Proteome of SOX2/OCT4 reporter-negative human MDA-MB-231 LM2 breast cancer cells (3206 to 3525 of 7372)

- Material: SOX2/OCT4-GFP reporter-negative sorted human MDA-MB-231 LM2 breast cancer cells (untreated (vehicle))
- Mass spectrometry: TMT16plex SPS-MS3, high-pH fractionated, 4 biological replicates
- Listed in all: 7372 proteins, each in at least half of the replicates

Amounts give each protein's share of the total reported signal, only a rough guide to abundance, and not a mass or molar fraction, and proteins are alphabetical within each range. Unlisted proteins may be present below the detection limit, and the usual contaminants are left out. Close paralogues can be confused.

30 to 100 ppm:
- A0A384MDW6, Epididymis secretory sperm binding protein
- A0A384N6G7, Epididymis secretory sperm binding protein
- ABHD14B, cDNA FLJ52710, highly similar to Abhydrolase domain-containing protein 14B
- ABL2, Tyrosine-protein kinase ABL2
- ACADM, Acyl-Coenzyme A dehydrogenase, C-4 to C-12 straight chain, isoform CRA_a
- ADAM17, Disintegrin and metalloproteinase domain-containing protein 17
- ADAM8, ADAM8 protein
- ADI1, Acireductone dioxygenase
- AFF4, AF4/FMR2 family member 4
- AGO3, Protein argonaute-3
- AIFM2, Ferroptosis suppressor protein 1
- ALDH2, Aldehyde dehydrogenase 2 family (Mitochondrial), isoform CRA_c
- ALG1, Chitobiosyldiphosphodolichol beta-mannosyltransferase
- ALG5, Dolichyl-phosphate beta-glucosyltransferase
- AMPD3, AMP deaminase 3
- ANKMY2, Ankyrin repeat and MYND domain containing 2, isoform CRA_b
- ANKRD11, Ankyrin repeat domain-containing protein 11
- ANKRD26, ANKRD26 protein
- AP2S1, AP complex subunit sigma
- APRT, Adenine phosphoribosyltransferase
- APTX, Aprataxin
- ARAP3, cDNA FLJ77273, highly similar to Homo sapiens centaurin, delta 3 (CENTD3), mRNA
- ARFGAP1, ADP-ribosylation factor GTPase-activating protein 1
- ARHGEF11, Rho guanine nucleotide exchange factor 11
- ARIH2, RBR-type E3 ubiquitin transferase
- ARMC1, Armadillo repeat-containing protein 1
- ARMH3, Armadillo-like helical domain-containing protein 3
- ASAH1, N-acylsphingosine amidohydrolase (Acid ceramidase) 1, isoform CRA_c
- ATP11C, Phospholipid-transporting ATPase
- ATP1B1, Sodium/potassium-transporting ATPase subunit beta-1
- ATP5PD, ATP synthase peripheral stalk subunit d, mitochondrial
- ATP6V1H, V-type proton ATPase subunit H
- B3GLCT, Beta-1,3-glucosyltransferase
- B4GALT1, Beta-1,4-galactosyltransferase 1
- BAX, Apoptosis regulator BAX
- BAZ2A, Bromodomain adjacent to zinc finger domain protein 2A
- BCL9L, B-cell CLL/lymphoma 9-like protein
- BEND7, BEN domain-containing protein 7
- BRCA2, Truncated breast and ovarian cancer susceptibility protein 2
- C11orf98, Uncharacterized protein C11orf98
- CARD6, Caspase recruitment domain-containing protein 6
- CASP3, Caspase-3
- CBR3, Carbonyl reductase [NADPH] 3
- CCDC137, Hepatocellular carcinoma related protein 2
- CCNB1, G2/mitotic-specific cyclin-B1
- CD2BP2, CD2 antigen (Cytoplasmic tail) binding protein 2, isoform CRA_a
- CD81, Tetraspanin
- CDCA8, Borealin
- CDK2, Cyclin-dependent kinase 2
- CETN3, Centrin-3
- CHKA, Choline kinase alpha
- CHMP2B, Chromatin modifying protein 2B
- CHMP5, Charged multivesicular body protein 5
- CISD2, CDGSH iron-sulfur domain-containing protein 2
- CKB, Creatine kinase brain isoform 1
- CNPY3, Trinucleotide repeat containing 5, isoform CRA_c
- COPS6, COP9 signalosome complex subunit 6
- CPSF6, Cleavage and polyadenylation specificity factor subunit 6
- CRTC2, CREB-regulated transcription coactivator 2
- CSTF1, Cleavage stimulation factor subunit 1
- CUEDC2, CUE domain-containing protein 2
- DAPK3, Death-associated protein kinase 3
- DCK, Deoxycytidine kinase
- DCTN4, Dynactin 4 isoform 1
- DCUN1D5, DCN1-like protein
- DDB2, DNA damage-binding protein 2
- DENR, Density-regulated protein
- DHRS7B, Dehydrogenase/reductase SDR family member 7B
- DHX32, Putative pre-mRNA-splicing factor ATP-dependent RNA helicase DHX32
- DHX34, Probable ATP-dependent RNA helicase DHX34
- DHX37, Probable ATP-dependent RNA helicase DHX37
- DIS3L, DIS3-like exonuclease 1
- DNAAF2, Protein kintoun
- DOCK11, Dedicator of cytokinesis protein 11
- DSN1, Kinetochore-associated protein DSN1 homolog
- DTX3L, E3 ubiquitin-protein ligase DTX3L
- DUSP12, Dual specificity protein phosphatase 12
- DVL3, Segment polarity protein dishevelled homolog DVL-3
- DYSF, Dysferlin
- ECD, Protein ecdysoneless homolog
- ECHDC1, Ethylmalonyl-CoA decarboxylase
- EDRF1, Erythroid differentiation-related factor 1
- EIF1, Eukaryotic translation initiation factor 1, isoform CRA_a
- EMC2, ER membrane protein complex subunit 2
- EMC7, Chromosome 15 open reading frame 24, isoform CRA_b
- ENOPH1, Enolase-phosphatase E1
- ENPP4, Bis(5'-adenosyl)-triphosphatase ENPP4
- ENY2, Transcription and mRNA export factor ENY2
- EPM2AIP1, EPM2A-interacting protein 1
- EPN1, Epsin-1
- ERH, Enhancer of rudimentary homolog
- EVI2A, Protein EVI2A
- FADS1, Fatty acid desaturase 1
- FADS2, Acyl-CoA 6-desaturase
- FAM69A, Divergent protein kinase domain 1A
- FAM98A, Family with sequence similarity 98, member A
- FARSA, Phenylalanine--tRNA ligase alpha subunit
- FDPS, Farnesyl pyrophosphate synthase
- FER, Tyrosine-protein kinase Fer
- FLAD1, FAD synthase
- FLCN, Folliculin
- FN3KRP, cDNA, FLJ96419, highly similar to Homo sapiens fructosamine-3-kinase-related protein (FN3KRP), mRNA
- FNTA, Farnesyltransferase, CAAX box, alpha, isoform CRA_a
- FRMD4A, FERM domain-containing protein 4A
- FTH1, Ferritin heavy chain
- FTSJ1, Putative tRNA (cytidine(32)/guanosine(34)-2'-O)-methyltransferase
- GALK1, Galactokinase
- GCLM, Glutamate--cysteine ligase regulatory subunit
- GGA1, ADP-ribosylation factor-binding protein GGA1
- GGH, Gamma-glutamyl hydrolase
- GGNBP2, Gametogenetin-binding protein 2
- GINS4, DNA replication complex GINS protein SLD5
- GLCE, D-glucuronyl C5-epimerase
- GLE1, mRNA export factor GLE1
- GLS, Glutaminase kidney isoform, mitochondrial
- GMEB1, Glucocorticoid modulatory element-binding protein 1
- GNA12, Guanine nucleotide-binding protein subunit alpha-12
- GNAI3, Guanine nucleotide-binding protein G(i) subunit alpha-3
- GPAA1, cDNA, FLJ93169, highly similar to Homo sapiens GPAA1P anchor attachment protein 1 homolog (yeast) (GPAA1), mRNA
- GPS2, G protein pathway suppressor 2
- GPX1, Glutathione peroxidase
- GSDMD, Gasdermin-D
- GTF2B, Transcription initiation factor IIB
- GXYLT1, Glucoside xylosyltransferase 1
- H2AC21, Histone H2A type 2-B
- HAUS5, HAUS augmin-like complex subunit 5
- HLA-C, HLA class I histocompatibility antigen, C alpha chain
- HSF1, Heat shock factor protein 1
- HTATIP2, Protein HTATIP2
- HYI, Putative hydroxypyruvate isomerase
- ICAM1, Intercellular adhesion molecule 1
- IFT25, Intraflagellar transport protein 25 homolog
- IGBP1, Immunoglobulin-binding protein 1
- IMPAD1, Inositol monophosphatase domain containing 1, isoform CRA_a
- IST1, IST1 homolog
- ITPR2, Inositol 1,4,5-trisphosphate-gated calcium channel ITPR2
- ITPRIP, Inositol 1,4,5-trisphosphate receptor-interacting protein
- JMJD6, Bifunctional arginine demethylase and lysyl-hydroxylase JMJD6
- LAMB2, Laminin, beta 2 (Laminin S), isoform CRA_a
- LANCL2, cDNA FLJ38538 fis, clone HCHON2001407, highly similar to LanC-like protein 2
- LENG8, Leukocyte receptor cluster (LRC) member 8, isoform CRA_a
- LGALS3BP, Galectin-3-binding protein
- LPCAT2, Lysophosphatidylcholine acyltransferase 2
- LRRC8C, Volume-regulated anion channel subunit LRRC8C
- LRRFIP2, Leucine rich repeat (In FLII) interacting protein 2, isoform CRA_b
- MAN1B1, Endoplasmic reticulum mannosyl-oligosaccharide 1,2-alpha-mannosidase
- MBD3, Methyl-CpG-binding domain protein 3
- MEMO1
- MFAP1, Microfibrillar-associated protein 1
- MICU1, Calcium uptake protein 1, mitochondrial
- MOCS3, Adenylyltransferase and sulfurtransferase MOCS3
- MRC2, C-type mannose receptor 2
- MRPL12, Large ribosomal subunit protein bL12m
- MRPL38, Large ribosomal subunit protein mL38
- MRPS27, Mitochondrial ribosomal protein S27, isoform CRA_a
- MSL3, Male-specific lethal 3 homolog
- MSTO1, cDNA FLJ75054, highly similar to Homo sapiens misato homolog 1 (Drosophila), mRNA
- MYD88, Myeloid differentiation primary response protein MyD88
- MYG1, MYG1 exonuclease
- NAA16, N-alpha-acetyltransferase 16, NatA auxiliary subunit
- NADSYN1, Glutamine-dependent NAD(+) synthetase
- NCAPH2, Condensin-2 complex subunit H2
- NCK1, SH2/SH3 adapter protein NCK1
- NDE1, Nuclear distribution protein nudE homolog 1
- NDUFB10, NADH dehydrogenase (Ubiquinone) 1 beta subcomplex, 10, 22kDa, isoform CRA_b
- NFAT5, Nuclear factor of activated T-cells 5, tonicity-responsive, isoform CRA_b
- NMES1, Normal mucosa of esophagus-specific gene 1 protein
- NR2C2, Nuclear receptor subfamily 2 group C member 2
- NR2F2, Nuclear receptor subfamily 2, group F, member 2, isoform CRA_a
- NRBF2, Nuclear receptor-binding factor 2
- NT5C, 5'(3')-deoxyribonucleotidase, cytosolic type
- NT5C2, Cytosolic purine 5'-nucleotidase
- NUBP1, Cytosolic Fe-S cluster assembly factor NUBP1
- NUBP2, Cytosolic Fe-S cluster assembly factor NUBP2
- NUDT2, Bis(5'-nucleosyl)-tetraphosphatase [asymmetrical]
- OSBPL2, Oxysterol-binding protein-related protein 2
- PACSIN3, Protein kinase C and casein kinase substrate in neurons protein 3
- PARP2, Poly [ADP-ribose] polymerase 2
- PDCL, Phosducin-like protein
- PDLIM4, PDZ and LIM domain protein 4
- PDPR, Pyruvate dehydrogenase phosphatase regulatory subunit, mitochondrial
- PEG10, Retrotransposon-derived protein PEG10
- PGAM5, Serine/threonine-protein phosphatase PGAM5, mitochondrial
- PGRMC2, Membrane-associated progesterone receptor component 2
- PHF14, PHD finger protein 14
- PHF19, PHD finger protein 19
- PHF8, Histone lysine demethylase PHF8
- PIK3R2, Phosphatidylinositol 3-kinase regulatory subunit beta
- PIKFYVE, Epididymis luminal protein 37
- PIP4K2B, Phosphatidylinositol 5-phosphate 4-kinase type-2 beta
- PLA2G4A, Phospholipase A2
- PLEK2, Pleckstrin-2
- PLEKHG3, Pleckstrin homology domain-containing family G member 3
- PMM1, Phosphomannomutase
- PMPCA, Mitochondrial-processing peptidase subunit alpha
- PNO1, cDNA, FLJ93703, highly similar to Homo sapiens putatative 28 kDa protein (LOC56902), mRNA
- POFUT1, GDP-fucose protein O-fucosyltransferase 1
- POGLUT1, Protein O-glucosyltransferase 1
- POGLUT2, Protein O-glucosyltransferase 2
- POLR1C, DNA-directed RNA polymerases I and III subunit RPAC1
- POLR2H, DNA-directed RNA polymerases I, II, and III subunit RPABC3
- PPIL2, Peptidylprolyl isomerase (Cyclophilin)-like 2, isoform CRA_b
- PPIL3, Peptidyl-prolyl cis-trans isomerase-like 3
- PPP1R8, Protein phosphatase 1, regulatory (Inhibitor) subunit 8
- PPP2R5C, Serine/threonine-protein phosphatase 2A 56 kDa regulatory subunit
- PQBP1, Polyglutamine binding protein 1 isoform 1
- PRCC, Papillary renal cell carcinoma isoform 1
- PREPL, Prolyl endopeptidase-like
- PRKAB1, cDNA, FLJ92856, highly similar to Homo sapiens protein kinase, AMP-activated, beta 1 non-catalytic subunit (PRKAB1), mRNA
- PRKRIR, Testicular tissue protein Li 133
- PRORP, Mitochondrial ribonuclease P catalytic subunit
- PRPF18, cDNA, FLJ95691, highly similar to Homo sapiens PRP18 pre-mRNA processing factor 18 homolog (yeast) (PRPF18), mRNA
- PRRC1, Protein PRRC1
- PSMB10, Proteasome subunit beta type-10
- PSME3IP1, PSME3-interacting protein
- PTAR1, Protein prenyltransferase alpha subunit repeat-containing protein 1
- PTPRM, Receptor-type tyrosine-protein phosphatase mu
- QDPR, Testis secretory sperm-binding protein Li 236P
- RAB12, Ras-related protein Rab-12
- RAC1, Ras-related C3 botulinum toxin substrate 1 (Rho family, small GTP binding protein Rac1)
- RAD18, RAD18 homolog (S. cerevisiae), isoform CRA_a
- RAP2C, Ras-related protein Rap-2c
- RASA3, Ras GTPase-activating protein 3
- RBM15B, Putative RNA-binding protein 15B
- RBM5, RNA binding motif protein 5, isoform CRA_a
- RDH13, Retinol dehydrogenase 13
- RELA, Transcription factor p65
- RFK, Riboflavin kinase, isoform CRA_a
- RHOT2, Mitochondrial Rho GTPase 2
- RNF14, E3 ubiquitin-protein ligase RNF14
- RNF19A, E3 ubiquitin-protein ligase RNF19A
- RNF2, E3 ubiquitin-protein ligase RING2
- RPIA, Ribose-5-phosphate isomerase
- RPL37A, Large ribosomal subunit protein eL43
- RPP40, Ribonuclease P protein subunit p40
- RRN3, RNA polymerase I-specific transcription initiation factor RRN3
- RRP15, RRP15-like protein
- RRP9, U3 small nucleolar RNA-interacting protein 2
- SAMD4B, Protein Smaug homolog 2
- SAMD9L, Sterile alpha motif domain-containing protein 9-like
- SAP30BP, SAP30 binding protein, isoform CRA_a
- SATB2, DNA-binding protein SATB
- SCFD2, Sec1 family domain-containing protein 2
- SEC14L2, cDNA, FLJ95164, highly similar to Homo sapiens SEC14-like 2 (S. cerevisiae) (SEC14L2), mRNA
- SECISBP2L, Selenocysteine insertion sequence-binding protein 2-like
- SELENOH, Selenoprotein H
- SENP3, Sentrin-specific protease 3
- SH2B3, SH2B adapter protein 3
- SH3GLB2, Endophilin-B2
- SH3PXD2B, SH3 and PX domain-containing protein 2B
- SHB, SH2 domain-containing adapter protein B
- SHOC2, Leucine-rich repeat protein SHOC-2
- SLBP, Histone RNA hairpin-binding protein
- SLC20A1, Phosphate transporter
- SLC30A1, Proton-coupled zinc antiporter SLC30A1
- SLC35B2, Adenosine 3'-phospho 5'-phosphosulfate transporter 1
- SLC35E1, Solute carrier family 35 member E1
- SLC6A6, Transporter
- SLC7A5, Large neutral amino acids transporter small subunit 1
- SMG5, Nonsense-mediated mRNA decay factor SMG5
- SMPD4, Sphingomyelin phosphodiesterase 4
- SMYD3, Histone-lysine N-methyltransferase SMYD3
- SNAPIN, SNARE-associated protein Snapin
- SNRNP27, HCG1994066, isoform CRA_a
- SNRPD1, Small nuclear ribonucleoprotein Sm D1
- SNU13, NHP2-like protein 1
- SNX4, Sorting nexin-4
- SORBS2, Sorbin and SH3 domain-containing protein 2
- SORT1, Sortilin
- SPARC, SPARC
- SPCS2, Signal peptidase complex subunit 2
- SPCS3, Signal peptidase complex subunit 3
- SRP14, Signal recognition particle 14 kDa protein
- SSBP1, Single-stranded DNA binding protein 1
- STAMBPL1, AMSH-like protease
- STEAP1, Similar to Six transmembrane epithelial antigen of prostate
- STX3, Syntaxin-3
- STX4, Syntaxin-4
- STX8, Syntaxin-8
- SYNRG, Synergin gamma
- TAF10, Transcription initiation factor TFIID subunit 10
- TAF2, Transcription initiation factor TFIID subunit 2
- TANGO6, Transport and Golgi organization protein 6 homolog
- TAP2, Antigen peptide transporter 2
- TARS2, Threonine--tRNA ligase, mitochondrial
- TBCC, Tubulin-specific chaperone C
- TCEAL3, Transcription elongation factor A protein-like 3
- TCEAL4, Transcription elongation factor A protein-like 4
- TERF2, Telomeric repeat-binding factor 2
- TEX2, Testis-expressed protein 2
- TGFB2, Transforming growth factor beta
- TGFBI, Transforming growth factor-beta-induced protein ig-h3
- TM9SF3, Transmembrane 9 superfamily member
- TMED4, Transmembrane emp24 domain-containing protein 4
- TMEM248, Transmembrane protein 248
- TPBG, Trophoblast glycoprotein
- TPM1, Tropomyosin 1 (Alpha), isoform CRA_m
- TSC22D4, TSC22 domain family protein 4
- TTC19, Tetratricopeptide repeat domain 19, isoform CRA_a
- TTC26, Intraflagellar transport protein 56
- TTF2, Transcription termination factor 2
- TUBA4B, Tubulin-like protein alpha-4B
- TUBGCP4, Gamma-tubulin complex component 4
- TYK2, Tyrosine-protein kinase
- UBE2I, SUMO-conjugating enzyme UBC9
- UBE2L3, Ubiquitin-conjugating enzyme E2L 3, isoform CRA_a
- UBE2Z, Ubiquitin-conjugating enzyme E2 Z
- VDAC3, Non-selective voltage-gated ion channel VDAC3
- VRK2, VRK2 protein
- WDR48, Testicular tissue protein Li 224
- WDR55, WD repeat-containing protein 55
- XRCC4, X-ray repair complementing defective repair in Chinese hamster cells 4, isoform CRA_b
- YAP1, Transcriptional coactivator YAP1
- YEATS2, YEATS domain-containing protein 2
- ZC3HAV1L, Zinc finger CCCH-type antiviral protein 1-like
- ZFAND3, AN1-type zinc finger protein 3
- ZNF148, cDNA, FLJ94931, highly similar to Homo sapiens zinc finger protein 148 (pHZ-52) (ZNF148), mRNA
- ZNF326, DBIRD complex subunit ZNF326
- ZNF687, Zinc finger protein 687
- ZYG11B, Protein zyg-11 homolog B